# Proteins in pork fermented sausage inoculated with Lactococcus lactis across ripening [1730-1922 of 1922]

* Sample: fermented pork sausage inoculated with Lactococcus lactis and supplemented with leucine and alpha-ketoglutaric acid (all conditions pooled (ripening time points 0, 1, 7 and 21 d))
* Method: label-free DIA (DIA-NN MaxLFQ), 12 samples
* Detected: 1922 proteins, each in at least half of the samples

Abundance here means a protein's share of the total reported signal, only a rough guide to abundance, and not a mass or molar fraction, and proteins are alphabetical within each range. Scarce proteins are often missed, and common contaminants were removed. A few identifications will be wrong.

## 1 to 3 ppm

| Gene name | Protein id | Description | Matched species |
| --- | --- | --- | --- |
| A0A287ARL5 | A0A287ARL5 | Ig-like domain-containing protein | Sus scrofa |
| A0A5G2R529 | A0A5G2R529 | Cordon-bleu ubiquitin-like domain-containing protein | Sus scrofa |
| A0A8W4FAK2 | A0A8W4FAK2 | SYNE1 | Sus scrofa |
| AAMP | A0ABB5UNU5 | Angio associated migratory cell protein | Sus scrofa |
| ACADSB | A0A287B1V1 | Short/branched chain specific acyl-CoA dehydrogenase, mitochondrial | Sus scrofa |
| ACBD3 | I3LPF1 | Golgi resident protein GCP60 | Sus scrofa |
| AGO2 | A0A5G2QC41 | Protein argonaute-2 | Sus scrofa |
| AHSA1 | A0A4X1T4G7 | Activator of 90 kDa heat shock protein ATPase homolog 1 | Sus scrofa |
| AIP | A0A4X1T3G1 | AH receptor-interacting protein | Sus scrofa |
| AK4 | B1NI70 | Adenylate kinase 4, mitochondrial | Sus scrofa |
| ARHGAP1 | A0A287AZG0 | Rho GTPase activating protein 1 | Sus scrofa |
| ARPC5 | A0A8X9AEQ6 | Actin-related protein 2/3 complex subunit 5 | Sus scrofa |
| ATP2B4 | A0A287AKM2 | Calcium-transporting ATPase | Sus scrofa |
| ATP6V1F | A0A8D1H0W9 | V-type proton ATPase subunit F | Sus scrofa |
| BAG5 | K9IVC2 | BAG family molecular chaperone regulator 5 | Sus scrofa |
| BROX | A0A4X1THH2 | BRO1 domain-containing protein BROX | Sus scrofa |
| CALCOCO2 | A0A5G2QKC1 | Calcium-binding and coiled-coil domain-containing protein 2 | Sus scrofa |
| CAMK2G | A0A286ZVC8 | calcium/calmodulin-dependent protein kinase | Sus scrofa |
| CDH15 | A0A287AKU3 | Cadherin-15 | Sus scrofa |
| CHM | F1S1P6 | Rab proteins geranylgeranyltransferase component A 1 | Sus scrofa |
| CHP1 | A0A4X1UW85 | Calcineurin like EF-hand protein 1 | Sus scrofa |
| CILP2 | F1S6Q3 | Cartilage intermediate layer protein 2 | Sus scrofa |
| CLIC5 | A0A286ZIU2 | Chloride intracellular channel protein | Sus scrofa |
| CNPY4 | A0A287BQG2 | Canopy FGF signaling regulator 4 | Sus scrofa |
| COMMD9 | A0A5G2QQT4 | COMM domain containing 9 | Sus scrofa |
| COPG1 | A0A5G2QNM8 | Coatomer subunit gamma | Sus scrofa |
| COPS7B | A0A286ZJ28 | COP9 signalosome subunit 7B | Sus scrofa |
| COQ7 | A0A287A0B5 | 5-demethoxyubiquinone hydroxylase, mitochondrial | Sus scrofa |
| COQ8A | A0A286ZK64 | Atypical kinase COQ8A, mitochondrial | Sus scrofa |
| CPT1B | Q8HY46 | Carnitine O-palmitoyltransferase 1, muscle isoform | Sus scrofa |
| CPT2 | A0A8D1AA90 | Carnitine O-palmitoyltransferase 2, mitochondrial | Sus scrofa |
| CTF1 | F1RG99 | Cardiotrophin-1 | Sus scrofa |
| CYBRD1 | A0A8D1K2X1 | Plasma membrane ascorbate-dependent reductase CYBRD1 | Sus scrofa |
| CYGB | F1RWP3 | Cytoglobin | Sus scrofa |
| D2HGDH | A0A287B6H6 | D-2-hydroxyglutarate dehydrogenase, mitochondrial | Sus scrofa |
| DCAF7 | A0A287BIR3 | DDB1- and CUL4-associated factor 7 | Sus scrofa |
| DCPS | Q8MIZ3 | m7GpppX diphosphatase | Sus scrofa |
| DDAH1 | A0A287BBK0 | Dimethylarginine dimethylaminohydrolase 1 | Sus scrofa |
| DDX17 | A0A287BEA5 | RNA helicase | Sus scrofa |
| DLG1 | A0A286ZN74 | Discs large MAGUK scaffold protein 1 | Sus scrofa |
| DPP9 | A0A287AAC3 | dipeptidyl-peptidase IV | Sus scrofa |
| DSTN | P60982 | Destrin | Sus scrofa |
| DTD2 | I3LU71 | D-aminoacyl-tRNA deacylase 2 | Sus scrofa |
| DYNC1H1 | A0A287B9W3 | Cytoplasmic dynein 1 heavy chain 1 | Sus scrofa |
| DYNC1I2 | A0A287AY28 | Cytoplasmic dynein 1 intermediate chain 2 | Sus scrofa |
| DYNC1LI2 | A0A287AVN3 | Dynein light intermediate chain | Sus scrofa |
| ECPAS | A0A287A3L2 | Proteasome adapter and scaffold protein ECM29 | Sus scrofa |
| EIF3C | A0A287AVR0 | Eukaryotic translation initiation factor 3 subunit C | Sus scrofa |
| EIF3I | A0A8W4FGP4 | Eukaryotic translation initiation factor 3 subunit I | Sus scrofa |
| EIF3M | A0A4X1SV24 | Eukaryotic translation initiation factor 3 subunit M | Sus scrofa |
| EIF4G3 | A0A287AF76 | Eukaryotic translation initiation factor 4 gamma 3 | Sus scrofa |
| EPB41 | A0A287A0X7 | Protein 4.1 | Sus scrofa |
| EPB41L2 | A0A286ZXZ9 | Protein 4.1 | Sus scrofa |
| EPHX2 | Q6Q2C2 | Bifunctional epoxide hydrolase 2 | Sus scrofa |
| EPN1 | A0A286ZY48 | Epsin 1 | Sus scrofa |
| ESYT1 | A0A287AH93 | Extended synaptotagmin 1 | Sus scrofa |
| ETFDH | P55931 | Electron transfer flavoprotein-ubiquinone oxidoreductase, mitochondrial | Sus scrofa |
| F10 | A0A5G2R0K3 | Coagulation factor X | Sus scrofa |
| FAM136A | F1SLD2 | Protein FAM136A | Sus scrofa |
| FAM3C | A0A480TAV6 | FAM3 metabolism regulating signaling molecule C | Sus scrofa |
| FAM98A | F1S408 | Family with sequence similarity 98 member A | Sus scrofa |
| FDX2 | A0A287ACW7 | Ferredoxin-2, mitochondrial | Sus scrofa |
| FKBP10 | A0A480HEF9 | peptidylprolyl isomerase | Sus scrofa |
| FKBP7 | F1RZD0 | peptidylprolyl isomerase | Sus scrofa |
| FKBP9 | I3LRT6 | peptidylprolyl isomerase | Sus scrofa |
| G3BP2 | A0A287AG37 | Ras GTPase-activating protein-binding protein 2 | Sus scrofa |
| GMPS | A0A286ZY37 | GMP synthase [glutamine-hydrolyzing] | Sus scrofa |
| GNAI2 | A0A287B697 | Guanine nucleotide-binding protein G(i) subunit alpha-2 | Sus scrofa |
| GOLGA2 | A0A5G2QR08 | Golgin subfamily A conserved domain-containing protein | Sus scrofa |
| GPCPD1 | A0A287B7N9 | Glycerophosphocholine phosphodiesterase GPCPD1 | Sus scrofa |
| GRN | A0A286ZS87 | Progranulin | Sus scrofa |
| HBS1L | A0A8D2C6Q7 | Uncharacterized protein | Sus scrofa |
| HDHD2 | F1RZX9 | Haloacid dehalogenase-like hydrolase domain-containing protein 2 | Sus scrofa |
| HGH1 | A0A287AMW7 | Protein HGH1 homolog | Sus scrofa |
| HIF1AN | A0A5K1UPT5 | Hypoxia-inducible factor 1-alpha inhibitor | Sus scrofa |
| HMBS | A0A287B3J0 | Porphobilinogen deaminase | Sus scrofa |
| HNRNPH1 | I3L816 | Heteroous nuclear ribonucleoprotein H1 | Sus scrofa |
| HOMER3 | A0A4X1U6X5 | Homer protein homolog 3 | Sus scrofa |
| HPCAL1 | Q06AT0 | Hippocalcin-like protein 1 | Sus scrofa |
| HSCB | A0A286ZYP6 | HscB mitochondrial iron-sulfur cluster cochaperone | Sus scrofa |
| HSPH1 | A0A286ZMW4 | Heat shock protein 105 kDa | Sus scrofa |
| ISLR | A0A5G2QE94 | Immunoglobulin superfamily containing leucine-rich repeat protein | Sus scrofa |
| ITGA6 | A0A8W4FC88 | Integrin alpha-6 | Sus scrofa |
| ITGB2 | P53714 | Integrin beta-2 | Sus scrofa |
| KPNA6 | A0A287AEI6 | Importin subunit alpha | Sus scrofa |
| KYAT3 | A0A4X1U7A3 | Kynurenine--oxoglutarate transaminase 3 | Sus scrofa |
| LIN7C | A0A5G2QBW9 | Protein lin-7 homolog | Sus scrofa |
| LMO7 | A0A286ZVE6 | LIM domain 7 | Sus scrofa |
| LOC100158011 | A0A5G2QN91 | BPTI/Kunitz inhibitor domain-containing protein | Sus scrofa |
| LOC100621351 | F1SGI5 | IF rod domain-containing protein | Sus scrofa |
| LRRFIP2 | A0A286ZZZ5 | Leucine-rich repeat flightless-interacting protein 2 | Sus scrofa |
| MACF1 | A0A287AEG1 | Microtubule actin crosslinking factor 1 | Sus scrofa |
| MAP1A | A0A287AYD5 | Microtubule associated protein 1A | Sus scrofa |
| MAP3K20 | A0A4X1UTR6 | Mitogen-activated protein kinase kinase kinase 20 | Sus scrofa |
| MCU | A0A5G2QQW0 | Calcium uniporter protein | Sus scrofa |
| MICU2 | A0A287AZY0 | Calcium uptake protein 2, mitochondrial | Sus scrofa |
| MOB1A | A0A287AEC1 | MOB kinase activator 1B | Sus scrofa |
| MRC1 | A0A5G2QJS2 | Macrophage mannose receptor 1 | Sus scrofa |
| MYO18B | A0A8W4FD61 | Myosin XVIIIB | Sus scrofa |
| NAMPT | Q52I78 | Nicotinamide phosphoribosyltransferase | Sus scrofa |
| NANS | A0A286ZL00 | N-acetylneuraminate-9-phosphate synthase | Sus scrofa |
| NDUFB4 | A0A4X1T6M0 | NADH dehydrogenase [ubiquinone] 1 beta subcomplex subunit 4 | Sus scrofa |
| NDUFS6 | F1S031 | NADH dehydrogenase [ubiquinone] iron-sulfur protein 6, mitochondrial | Sus scrofa |
| NEK7 | A0A4X1SPG3 | NEK6-subfamily protein kinase | Sus scrofa |
| NHERF2 | A0A5G2QIN1 | NHERF family PDZ scaffold protein 2 | Sus scrofa |
| NIBAN1 | K7GRN9 | Niban apoptosis regulator 1 | Sus scrofa |
| NRAP | A0A286ZJY5 | Nebulin-related-anchoring protein | Sus scrofa |
| NUDCD3 | A0A287BST6 | NudC domain-containing protein 3 | Sus scrofa |
| NUMA1 | A0A286ZK49 | Nuclear mitotic apparatus protein 1 | Sus scrofa |
| OGA | A0A286ZKJ7 | protein O-GlcNAcase | Sus scrofa |
| OLFML1 | A0A286ZY90 | Olfactomedin-like domain-containing protein | Sus scrofa |
| OMD | F1SUE2 | Osteomodulin | Sus scrofa |
| OTUD6B | A0A5G2R0V9 | ubiquitinyl hydrolase 1 | Sus scrofa |
| P4HA1 | A0A286ZUW5 | Prolyl 4-hydroxylase subunit alpha-1 | Sus scrofa |
| PCM1 | A0A286ZP05 | Pericentriolar material 1 | Sus scrofa |
| PLCB1 | A0A287AP65 | 1-phosphatidylinositol 4,5-bisphosphate phosphodiesterase | Sus scrofa |
| PLCD1 | A0A8W4FCN0 | Phosphoinositide phospholipase C | Sus scrofa |
| PMP2 | P86412 | Myelin P2 protein | Sus scrofa |
| PPP6R1 | A0A5G2R7F5 | Protein phosphatase 6 regulatory subunit 1 | Sus scrofa |
| PRDX5 | A0A4X1V8R7 | Peroxiredoxin-5 | Sus scrofa |
| PSAT1 | A0A4X1VV92 | phosphoserine transaminase | Sus scrofa |
| PSMD10 | A0A287ACY7 | Proteasome 26S subunit, non-ATPase 10 | Sus scrofa |
| PTGES2 | F1RRY6 | Prostaglandin E synthase 2 | Sus scrofa |
| PTPN11 | A0A480LMF4 | Tyrosine-protein phosphatase non-receptor type | Sus scrofa |
| PTRH2 | F1S227 | Peptidyl-tRNA hydrolase 2, mitochondrial | Sus scrofa |
| PYGL | A0A287BLR0 | Alpha-1,4 glucan phosphorylase | Sus scrofa |
| RAB6A | A0A5G2QQB0 | RAB6B, member RAS onco family | Sus scrofa |
| RANBP1 | A0A287BA60 | Ran-specific GTPase-activating protein | Sus scrofa |
| RARS1 | A0A5G2RDY5 | Arginine--tRNA ligase, cytoplasmic | Sus scrofa |
| RCC1 | A0A286ZI92 | Regulator of chromosome condensation | Sus scrofa |
| RMDN1 | A0A286ZK35 | Regulator of microtubule dynamics protein 1 | Sus scrofa |
| RPL3L | A0A287BKN5 | 60S ribosomal protein L3-like | Sus scrofa |
| S100A12 | P80310 | Protein S100-A12 | Sus scrofa |
| S100A8 | C3S7K5 | Protein S100 | Sus scrofa |
| SAFB | A0A286ZLW6 | Scaffold attachment factor B | Sus scrofa |
| SAT2 | Q7PCJ9 | Thialysine N-epsilon-acetyltransferase | Sus scrofa |
| SELENOF | A1Z623 | Selenoprotein F | Sus scrofa |
| SELENOM | A0A8W4FJJ8 | Selenoprotein M | Sus scrofa |
| SELENOO | A0A5G2Q861 | Selenoprotein O | Sus scrofa |
| SEPTIN11 | A0A173G6G6 | Septin | Sus scrofa |
| SERPINB1 | P80229 | Leukocyte elastase inhibitor | Sus scrofa |
| SH3GL1 | A0A8W4F870 | SH3 domain containing GRB2 like 1, endophilin A2 | Sus scrofa |
| SKIC2 | A0ABB5UPP4 | SKI2 subunit of superkiller complex | Sus scrofa |
| SNX1 | A0A480LB97 | Sorting nexin-1 | Sus scrofa |
| SQSTM1 | A0A287BLE1 | Sequestosome-1 | Sus scrofa |
| SRA1 | A0A8W4F9K1 | Steroid receptor RNA activator 1 | Sus scrofa |
| SSC5D | A0A287A7M2 | Soluble scavenger receptor cysteine-rich domain-containing protein SSC5D | Sus scrofa |
| SUMF2 | A0A5G2QX88 | Sulfatase modifying factor 2 | Sus scrofa |
| SUN1 | A0A286ZLF8 | Sad1 and UNC84 domain containing 1 | Sus scrofa |
| THBS1 | F1SS26 | Thrombospondin-1 | Sus scrofa |
| TIPRL | A0A4X1V3B0 | TIP41-like protein | Sus scrofa |
| TMED1 | A0A287BCX9 | Transmembrane p24 trafficking protein 1 | Sus scrofa |
| TMLHE | F1RZS1 | Trimethyllysine dioxygenase, mitochondrial | Sus scrofa |
| TMX4 | A0A286ZIT3 | Thioredoxin related transmembrane protein 4 | Sus scrofa |
| TOM1L2 | A0A287BAN7 | TOM1-like protein 2 isoform 3 | Sus scrofa |
| TOR1AIP1 | A0A287B642 | Torsin-1A-interacting protein 1 | Sus scrofa |
| TRIAP1 | A0A287A1E1 | TP53 regulated inhibitor of apoptosis 1 | Sus scrofa |
| TRIM63 | I3L5M6 | RING-type E3 ubiquitin transferase | Sus scrofa |
| TSFM | A0A5G2QFS9 | Elongation factor Ts, mitochondrial | Sus scrofa |
| tuf | A0A089XR72 | Elongation factor Tu | Lactococcus lactis |
| UAP1 | A0A480KKH4 | UDP-N-acetylhexosamine pyrophosphorylase | Sus scrofa |
| UBAP2L | A0A286ZKU8 | Ubiquitin associated protein 2 like | Sus scrofa |
| USP28 | A0A287A0Z7 | Ubiquitin carboxyl-terminal hydrolase 28 | Sus scrofa |
| VPS25 | A0A287AAM6 | Vacuolar protein-sorting-associated protein 25 | Sus scrofa |
| VPS36 | A0A287BK32 | Vacuolar protein-sorting-associated protein 36 | Sus scrofa |
| XPNPEP3 | A0A286ZP46 | Xaa-Pro aminopeptidase 3 | Sus scrofa |
| ZER1 | A0A287BFK9 | Protein zer-1 homolog | Sus scrofa |
| ZRANB2 | Q19QU3 | Zinc finger Ran-binding domain-containing protein 2 | Sus scrofa |

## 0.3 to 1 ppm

| Symbol | Protein id | Protein |
| --- | --- | --- |
| CRYZL1 | A0A4X1TWR0 | Crystallin zeta like 1 |
| DDRGK1 | A0A287BDR8 | DDRGK domain-containing protein 1 |
| DNAJB12 | A0A8D0IPU6 | DnaJ heat shock protein family (Hsp40) member B12 |
| DPH5 | F1S569 | diphthine methyl ester synthase |
| EDC4 | F1S2J4 | Enhancer of mRNA-decapping protein 4 |
| EIF3A | F1S4P6 | Eukaryotic translation initiation factor 3 subunit A |
| FARSA | A0A287BRE0 | phenylalanine--tRNA ligase |
| HIKESHI | I3LNC7 | Protein Hikeshi |
| HMGN1 | A0A5G2QQN1 | High mobility group nucleosome binding domain 1 |
| HNRNPUL2 | A0A287APR9 | Heterogeneous nuclear ribonucleoprotein U-like protein 2 |
| LRPPRC | A0A8W4FDS5 | Leucine-rich PPR motif-containing protein, mitochondrial |
| MAPK14 | A0A5G2R9K2 | mitogen-activated protein kinase |
| MICU1 | A0A286ZLA2 | Calcium uptake protein 1, mitochondrial |
| NCLN | A0A481CWD2 | Nicalin |
| PGLYRP2 | Q866Y3 | N-acetylmuramoyl-L-alanine amidase |
| POF1B | A0A286ZKX0 | POF1B actin binding protein |
| PRKAG1 | Q09138 | 5'-AMP-activated protein kinase subunit gamma-1 |
| RPL6 | Q2YGT9 | Large ribosomal subunit protein eL6 |
| RRAGC | A0A286ZKD7 | Ras-related GTP-binding protein |
| SF3A3 | A0A5G2QSK9 | Splicing factor 3a subunit 3 |
| STUB1 | A0A287BGG6 | E3 ubiquitin-protein ligase CHIP |
| TNPO1 | A0A287ATU4 | Transportin-1 |
| TOM1 | A0A287AII2 | Target of myb1 membrane trafficking protein |
| TRIM21 | A0A5G2QC44 | E3 ubiquitin-protein ligase TRIM21 |
| UBE2O | A0A287B778 | (E3-independent) E2 ubiquitin-conjugating enzyme |